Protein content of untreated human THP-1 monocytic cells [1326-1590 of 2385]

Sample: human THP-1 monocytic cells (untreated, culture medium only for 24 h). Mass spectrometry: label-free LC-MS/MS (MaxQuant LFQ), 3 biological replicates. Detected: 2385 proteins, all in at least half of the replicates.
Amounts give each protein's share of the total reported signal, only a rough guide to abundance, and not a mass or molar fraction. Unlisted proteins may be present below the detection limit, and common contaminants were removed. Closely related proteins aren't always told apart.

rank	symbol	protein	amount (ppm)	detected_in
1326	RHEB	GTP-binding protein Rheb	68	3/3
1327	LRCH4	Leucine-rich repeat and calponin homology domain-containing protein 4	68	3/3
1328	AP3D1	AP-3 complex subunit delta-1	68	3/3
1329	ATP5MG	ATP synthase F(0) complex subunit g, mitochondrial	68	2/3
1330	DHX30	ATP-dependent RNA helicase DHX30	68	3/3
1331	NUP54	Nucleoporin p54	68	3/3
1332	SYMPK	Symplekin	68	3/3
1333	RPS6KA1	Ribosomal protein S6 kinase alpha-1	68	3/3
1334	DR1	Protein Dr1	68	3/3
1335	PLCB3	1-phosphatidylinositol 4,5-bisphosphate phosphodiesterase beta-3	68	3/3
1336	AHCTF1	Protein ELYS	68	3/3
1337	SUPT6H	Transcription elongation factor SPT6	68	3/3
1338	MSH2	DNA mismatch repair protein Msh2	68	3/3
1339	DNTTIP2	Deoxynucleotidyltransferase terminal-interacting protein 2	68	3/3
1340	CCDC124	Coiled-coil domain-containing protein 124	67	3/3
1341	PTPN12	Tyrosine-protein phosphatase non-receptor type 12	67	3/3
1342	MCCC2	Methylcrotonoyl-CoA carboxylase beta chain, mitochondrial	67	3/3
1343	PDLIM2	PDZ and LIM domain protein 2	67	3/3
1344	CHERP	Calcium homeostasis endoplasmic reticulum protein	67	3/3
1345	SETD3	Actin-histidine N-methyltransferase	67	3/3
1346	ASF1A	Histone chaperone ASF1A	67	3/3
1347	INPPL1	Phosphatidylinositol 3,4,5-trisphosphate 5-phosphatase 2	67	3/3
1348	AIP	AH receptor-interacting protein	66	3/3
1349	GSTO1	Glutathione S-transferase omega-1	66	3/3
1350	KIFC1	Kinesin-like protein KIFC1	66	3/3
1351	AGL	Glycogen debranching enzyme	66	3/3
1352	ATP13A1	Endoplasmic reticulum transmembrane helix translocase	66	3/3
1353	NSFL1C	NSFL1 cofactor p47	66	3/3
1354	PIK3R4	Phosphoinositide 3-kinase regulatory subunit 4	66	3/3
1355	TYROBP	TYRO protein tyrosine kinase-binding protein	66	3/3
1356	GMPPA	Mannose-1-phosphate guanylyltransferase regulatory subunit alpha	66	3/3
1357	SDSL	Serine dehydratase-like	66	3/3
1358	ZFR	Zinc finger RNA-binding protein	66	3/3
1359	DENR	Density-regulated protein	66	3/3
1360	CISD2	CDGSH iron-sulfur domain-containing protein 2	65	3/3
1361	VPS25	Vacuolar protein-sorting-associated protein 25	65	3/3
1362	PIH1D1	PIH1 domain-containing protein 1	65	3/3
1363	TIPRL	TIP41-like protein	65	3/3
1364	CYCS	Cytochrome c	65	3/3
1365	EIF2B4	Translation initiation factor eIF2B subunit delta	65	3/3
1366	TRAPPC3	Trafficking protein particle complex subunit 3	65	3/3
1367	TIMM8B	Mitochondrial import inner membrane translocase subunit Tim8 B	65	3/3
1368	PFKP	ATP-dependent 6-phosphofructokinase, platelet type	65	3/3
1369	HPRT1	Hypoxanthine-guanine phosphoribosyltransferase	65	3/3
1370	EIF3K	Eukaryotic translation initiation factor 3 subunit K	65	3/3
1371	BTF3	Transcription factor BTF3	65	3/3
1372	PHIP	PH-interacting protein	65	3/3
1373	SCRIB	Protein scribble homolog	65	3/3
1374	NDUFA4	Cytochrome c oxidase subunit NDUFA4	65	2/3
1375	HEXA	Beta-hexosaminidase subunit alpha	64	2/3
1376	SNRNP40	U5 small nuclear ribonucleoprotein 40 kDa protein	64	3/3
1377	CDKN2C	Cyclin-dependent kinase 4 inhibitor C	64	3/3
1378	PDS5A	Sister chromatid cohesion protein PDS5 homolog A	64	3/3
1379	VPS13C	Intermembrane lipid transfer protein VPS13C	64	3/3
1380	LACTB2	Endoribonuclease LACTB2	64	3/3
1381	DPF2	Zinc finger protein ubi-d4	63	3/3
1382	ACOT7	Cytosolic acyl coenzyme A thioester hydrolase	63	3/3
1383	APPL1	DCC-interacting protein 13-alpha	63	3/3
1384	UBR4	E3 ubiquitin-protein ligase UBR4	63	3/3
1385	OGDH	2-oxoglutarate dehydrogenase complex component E1	63	3/3
1386	ALDH16A1	Aldehyde dehydrogenase family 16 member A1	63	3/3
1387	NUP214	Nuclear pore complex protein Nup214	63	3/3
1388	RAP1GDS1	Rap1 GTPase-GDP dissociation stimulator 1	63	3/3
1389	PDHA1	Pyruvate dehydrogenase E1 component subunit alpha, somatic form, mitochondrial	63	3/3
1390	UBAP2	Ubiquitin-associated protein 2	63	3/3
1391	PLEK	Pleckstrin	63	3/3
1392	TBC1D5	TBC1 domain family member 5	63	3/3
1393	PSMD9	26S proteasome non-ATPase regulatory subunit 9	62	3/3
1394	PSMD5	26S proteasome non-ATPase regulatory subunit 5	62	3/3
1395	CTSS	Cathepsin S	62	3/3
1396	ACACA	Acetyl-CoA carboxylase 1	62	3/3
1397	NCAPH	Condensin complex subunit 2	61	3/3
1398	NRAS/KRAS/HRAS	GTPase NRas	61	3/3
1399	H6PD	GDH/6PGL endoplasmic bifunctional protein	61	3/3
1400	TOM1	Target of Myb1 membrane trafficking protein	61	3/3
1401	MRTO4	mRNA turnover protein 4 homolog	61	3/3
1402	RPAP3	RNA polymerase II-associated protein 3	61	3/3
1403	SCAF4	SR-related and CTD-associated factor 4	61	3/3
1404	SPART	Spartin	61	3/3
1405	OSBP	Oxysterol-binding protein 1	61	3/3
1406	ZC3H4	Zinc finger CCCH domain-containing protein 4	61	3/3
1407	STX7	Syntaxin-7	61	3/3
1408	RPS27	Small ribosomal subunit protein eS27	61	2/3
1409	ECHDC1	Ethylmalonyl-CoA decarboxylase	61	3/3
1410	PMVK	Phosphomevalonate kinase	61	3/3
1411	MRE11	Double-strand break repair protein MRE11	61	3/3
1412	IRF8	Interferon regulatory factor 8	61	3/3
1413	RSU1	Ras suppressor protein 1	61	3/3
1414	CARD9	Caspase recruitment domain-containing protein 9	60	3/3
1415	MRPS23	Small ribosomal subunit protein mS23	60	3/3
1416	LAIR1	Leukocyte-associated immunoglobulin-like receptor 1	60	3/3
1417	AQR	RNA helicase aquarius	60	3/3
1418	DCTN2	Dynactin subunit 2	60	3/3
1419	MTCH2	Mitochondrial carrier homolog 2	60	3/3
1420	TBCD	Tubulin-specific chaperone D	60	3/3
1421	FOXK1	Forkhead box protein K1	60	3/3
1422	TBL1XR1	F-box-like/WD repeat-containing protein TBL1XR1	59	3/3
1423	FAM107B	Protein FAM107B	59	3/3
1424	TAP1	Antigen peptide transporter 1	59	3/3
1425	INF2	Inverted formin-2	59	3/3
1426	CDC73	Parafibromin	59	3/3
1427	NUP107	Nuclear pore complex protein Nup107	59	3/3
1428	NUFIP2	FMR1-interacting protein NUFIP2	59	3/3
1429	SMARCC1	SWI/SNF complex subunit SMARCC1	59	3/3
1430	GLIPR2	Golgi-associated plant pathogenesis-related protein 1	59	3/3
1431	IMPDH1	Inosine-5'-monophosphate dehydrogenase 1	59	3/3
1432	SYAP1	Synapse-associated protein 1	59	3/3
1433	NDUFA8	NADH dehydrogenase [ubiquinone] 1 alpha subcomplex subunit 8	59	3/3
1434	AAK1	AP2-associated protein kinase 1	59	3/3
1435	ZRANB2	Zinc finger Ran-binding domain-containing protein 2	58	3/3
1436	NDUFV2	NADH dehydrogenase [ubiquinone] flavoprotein 2, mitochondrial	58	3/3
1437	RAB32	Ras-related protein Rab-32	58	3/3
1438	SUMF2	Inactive C-alpha-formylglycine-generating enzyme 2	58	3/3
1439	RDX	Radixin	58	3/3
1440	CAB39	Calcium-binding protein 39	58	3/3
1441	POLR2A	DNA-directed RNA polymerase II subunit RPB1	58	3/3
1442	SMU1	WD40 repeat-containing protein SMU1	58	3/3
1443	CDK6	Cyclin-dependent kinase 6	58	3/3
1444	GYS1	Glycogen [starch] synthase, muscle	57	3/3
1445	NDUFB4	NADH dehydrogenase [ubiquinone] 1 beta subcomplex subunit 4	57	3/3
1446	DOCK10	Dedicator of cytokinesis protein 10	57	3/3
1447	NCF2	Neutrophil cytosol factor 2	57	3/3
1448	ANKHD1	Ankyrin repeat and KH domain-containing protein 1	57	3/3
1449	ZNF326	DBIRD complex subunit ZNF326	57	3/3
1450	DCTPP1	dCTP pyrophosphatase 1	57	3/3
1451	TRIP12	E3 ubiquitin-protein ligase TRIP12	57	3/3
1452	NUCB1	Nucleobindin-1	57	3/3
1453	SF3B6	Splicing factor 3B subunit 6	57	3/3
1454	ACOT1/ACOT2	Acyl-coenzyme A thioesterase 1	57	3/3
1455	DYNLRB1/DYNLRB2	Dynein light chain roadblock-type 1	57	3/3
1456	DNAJC13	DnaJ homolog subfamily C member 13	57	3/3
1457	DNAJB1	DnaJ homolog subfamily B member 1	57	3/3
1458	TPD52	Tumor protein D52	57	3/3
1459	VAMP3/VAMP2	Vesicle-associated membrane protein 3	57	3/3
1460	BYSL	Bystin	57	3/3
1461	GIT2	ARF GTPase-activating protein GIT2	57	3/3
1462	CLIC4	Chloride intracellular channel protein 4	57	2/3
1463	MAP1S	Microtubule-associated protein 1S	56	3/3
1464	GTF2F1	General transcription factor IIF subunit 1	56	3/3
1465	MYCBP	c-Myc-binding protein	56	3/3
1466	CTSB	Cathepsin B	56	3/3
1467	NAGA	Alpha-N-acetylgalactosaminidase	56	2/3
1468	PLXNB2	Plexin-B2	56	3/3
1469	MYBBP1A	Myb-binding protein 1A	56	3/3
1470	PSME3IP1	PSME3-interacting protein	56	3/3
1471	PURA	Transcriptional activator protein Pur-alpha	56	3/3
1472	PMPCA	Mitochondrial-processing peptidase subunit alpha	56	3/3
1473	NECAP2	Adaptin ear-binding coat-associated protein 2	56	3/3
1474	CTBP1	C-terminal-binding protein 1	56	3/3
1475	EMC7	Endoplasmic reticulum membrane protein complex subunit 7	56	3/3
1476	NIPBL	Nipped-B-like protein	56	3/3
1477	MAGT1	Dolichyl-diphosphooligosaccharide--protein glycosyltransferase subunit MAGT1	56	2/3
1478	PREX1	Phosphatidylinositol 3,4,5-trisphosphate-dependent Rac exchanger 1 protein	55	3/3
1479	NXF1	Nuclear RNA export factor 1	55	3/3
1480	POLD2	DNA polymerase delta subunit 2	55	3/3
1481	ACAD9	Complex I assembly factor ACAD9, mitochondrial	55	3/3
1482	RP2	Protein XRP2	55	3/3
1483	UCHL3	Ubiquitin carboxyl-terminal hydrolase isozyme L3	55	3/3
1484	PAFAH1B2	Platelet-activating factor acetylhydrolase IB subunit alpha2	55	3/3
1485	SELENOF	Selenoprotein F	55	3/3
1486	PFAS	Phosphoribosylformylglycinamidine synthase	55	3/3
1487	DNAJA3	DnaJ homolog subfamily A member 3, mitochondrial	55	3/3
1488	PDS5B	Sister chromatid cohesion protein PDS5 homolog B	54	3/3
1489	CPNE3	Copine-3	54	3/3
1490	GLA	Alpha-galactosidase A	54	3/3
1491	RBM10	RNA-binding protein 10	54	3/3
1492	VCPIP1	Deubiquitinating protein VCPIP1	54	3/3
1493	NDC1	Nucleoporin NDC1	54	3/3
1494	EPS15L1	Epidermal growth factor receptor substrate 15-like 1	54	3/3
1495	GTF2B	Transcription initiation factor IIB	54	3/3
1496	SH3GLB1	Endophilin-B1	53	3/3
1497	CDK5RAP3	CDK5 regulatory subunit-associated protein 3	53	3/3
1498	SNTB1	Beta-1-syntrophin	53	3/3
1499	USP48	Ubiquitin carboxyl-terminal hydrolase 48	53	2/3
1500	UBA6	Ubiquitin-like modifier-activating enzyme 6	53	3/3
1501	KCNAB2	Voltage-gated potassium channel subunit beta-2	53	3/3
1502	ABCD3	ATP-binding cassette sub-family D member 3	53	3/3
1503	RANBP3	Ran-binding protein 3	53	3/3
1504	CHMP2A	Charged multivesicular body protein 2a	53	3/3
1505	DPM1	Dolichol-phosphate mannosyltransferase subunit 1	53	3/3
1506	SPCS2	Signal peptidase complex subunit 2	53	2/3
1507	TMEM165	Putative divalent cation/proton antiporter TMEM165	52	3/3
1508	CLTB	Clathrin light chain B	52	2/3
1509	TGOLN2	Trans-Golgi network integral membrane protein 2	52	3/3
1510	ABCF1	ATP-binding cassette sub-family F member 1	52	3/3
1511	KDM1A	Lysine-specific histone demethylase 1A	52	3/3
1512	HMOX2	Heme oxygenase 2	52	2/3
1513	TRMT1	tRNA (guanine(26)-N(2))-dimethyltransferase	52	3/3
1514	ATP2B4	Plasma membrane calcium-transporting ATPase 4	52	3/3
1515	USP47	Ubiquitin carboxyl-terminal hydrolase 47	52	3/3
1516	DCTN1	Dynactin subunit 1	51	3/3
1517	SH3GLB2	Endophilin-B2	51	2/3
1518	HBS1L	HBS1-like protein	51	3/3
1519	ADD1	Alpha-adducin	51	3/3
1520	ALDH18A1	Delta-1-pyrroline-5-carboxylate synthase	51	3/3
1521	GRWD1	Glutamate-rich WD repeat-containing protein 1	51	3/3
1522	CEBPA	CCAAT/enhancer-binding protein alpha	51	3/3
1523	DIS3	Exosome complex exonuclease RRP44	51	3/3
1524	NUP35	Nucleoporin NUP35	51	3/3
1525	ACO1	Cytoplasmic aconitate hydratase	51	3/3
1526	HK1	Hexokinase-1	51	3/3
1527	PSME3	Proteasome activator complex subunit 3	50	3/3
1528	DGKZ	Diacylglycerol kinase zeta	50	3/3
1529	ZC3H14	Zinc finger CCCH domain-containing protein 14	50	3/3
1530	NUP160	Nuclear pore complex protein Nup160	50	3/3
1531	ABCF2	ATP-binding cassette sub-family F member 2	50	3/3
1532	SEC13	Protein SEC13 homolog	50	3/3
1533	MYG1	MYG1 exonuclease	50	2/3
1534	ILKAP	Integrin-linked kinase-associated serine/threonine phosphatase 2C	50	3/3
1535	EIF1/EIF1B	Eukaryotic translation initiation factor 1	50	3/3
1536	KLC1	Kinesin light chain 1	49	3/3
1537	ATP6V1D	V-type proton ATPase subunit D	49	3/3
1538	NDUFA5	NADH dehydrogenase [ubiquinone] 1 alpha subcomplex subunit 5	49	3/3
1539	SDHB	Succinate dehydrogenase [ubiquinone] iron-sulfur subunit, mitochondrial	49	3/3
1540	TXLNA	Alpha-taxilin	49	3/3
1541	AP1G1	AP-1 complex subunit gamma-1	49	3/3
1542	CHORDC1	Cysteine and histidine-rich domain-containing protein 1	49	3/3
1543	BPNT1	3'(2'),5'-bisphosphate nucleotidase 1	49	3/3
1544	SNRPB2	U2 small nuclear ribonucleoprotein B''	49	2/3
1545	NUDT5	ADP-sugar pyrophosphatase	49	3/3
1546	TRIM21	E3 ubiquitin-protein ligase TRIM21	48	3/3
1547	OGT	UDP-N-acetylglucosamine--peptide N-acetylglucosaminyltransferase 110 kDa subunit	48	3/3
1548	RFC2	Replication factor C subunit 2	48	3/3
1549	ATOX1	Copper transport protein ATOX1	48	3/3
1550	CLPX	ATP-dependent clpX-like chaperone, mitochondrial	48	3/3
1551	NELFE	Negative elongation factor E	48	3/3
1552	MCEMP1	Mast cell-expressed membrane protein 1	47	3/3
1553	SLC4A1AP	Kanadaptin	47	3/3
1554	HAT1	Histone acetyltransferase type B catalytic subunit	47	3/3
1555	HMBS	Porphobilinogen deaminase	47	3/3
1556	SNAP23	Synaptosomal-associated protein 23	47	3/3
1557	NDUFS5	NADH dehydrogenase [ubiquinone] iron-sulfur protein 5	47	2/3
1558	PFDN4	Prefoldin subunit 4	47	3/3
1559	PLCB2	1-phosphatidylinositol 4,5-bisphosphate phosphodiesterase beta-2	47	3/3
1560	NOB1	RNA-binding protein NOB1	47	3/3
1561	TIMMDC1	Complex I assembly factor TIMMDC1, mitochondrial	47	3/3
1562	RTF1	RNA polymerase-associated protein RTF1 homolog	47	3/3
1563	DARS2	Aspartate--tRNA ligase, mitochondrial	47	3/3
1564	GFM1	Elongation factor G, mitochondrial	47	3/3
1565	EPHX1	Epoxide hydrolase 1	47	3/3
1566	COA6	Cytochrome c oxidase assembly factor 6 homolog	47	3/3
1567	SGTA	Small glutamine-rich tetratricopeptide repeat-containing protein alpha	46	3/3
1568	GMFB	Glia maturation factor beta	46	2/3
1569	ARPC5L	Actin-related protein 2/3 complex subunit 5-like protein	46	3/3
1570	LCP2	Lymphocyte cytosolic protein 2	46	3/3
1571	AP1S2	AP-1 complex subunit sigma-2	46	3/3
1572	IVD	Isovaleryl-CoA dehydrogenase, mitochondrial	46	3/3
1573	PLOD1	Procollagen-lysine,2-oxoglutarate 5-dioxygenase 1	46	3/3
1574	ASPSCR1	Tether containing UBX domain for GLUT4	46	3/3
1575	RPL36	Large ribosomal subunit protein eL36	46	3/3
1576	ZNG1A/ZNG1B/ZNG1C/…	Zinc-regulated GTPase metalloprotein activator 1A	46	3/3
1577	SLTM	SAFB-like transcription modulator	46	3/3
1578	RALB	Ras-related protein Ral-B	46	3/3
1579	WASF2	Actin-binding protein WASF2	46	3/3
1580	TAP2	Antigen peptide transporter 2	45	3/3
1581	PSMB7	Proteasome subunit beta type-7	45	2/3
1582	PAFAH1B3	Platelet-activating factor acetylhydrolase IB subunit alpha1	45	3/3
1583	SNAP29	Synaptosomal-associated protein 29	45	3/3
1584	TBC1D15	TBC1 domain family member 15	45	3/3
1585	GSTM3	Glutathione S-transferase Mu 3	45	3/3
1586	RRP1	Ribosomal RNA processing protein 1 homolog A	45	3/3
1587	HEATR1	HEAT repeat-containing protein 1	45	3/3
1588	CDK11B	Cyclin-dependent kinase 11B	45	3/3
1589	SQSTM1	Sequestosome-1	45	3/3
1590	CCDC12	Coiled-coil domain-containing protein 12	45	2/3